== amdhd2 (N-acetylglucosamine-6-phosphate deacetylase) in Danio rerio [Q6P0U0] ==

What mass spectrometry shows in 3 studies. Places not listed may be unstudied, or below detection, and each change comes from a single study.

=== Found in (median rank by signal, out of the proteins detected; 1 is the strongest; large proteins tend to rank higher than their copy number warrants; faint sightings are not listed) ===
- PAC2 cells — no. 2700 of 6400 (1 study)
- embryo — no. 3300 of 7700 (1 study)
- larva — no. 4100 of 6000 (1 study)